Title: APZ42_027629 (Golgi reassembly-stacking protein) in Daphnia magna

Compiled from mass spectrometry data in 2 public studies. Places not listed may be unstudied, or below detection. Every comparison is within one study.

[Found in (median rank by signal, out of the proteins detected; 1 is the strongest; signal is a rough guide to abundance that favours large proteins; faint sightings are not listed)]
gut	rank 1600 of 5000 (1 study)
whole body	rank 1600 of 4400 (1 study)
whole organism	rank 1600 of 2300 (1 study)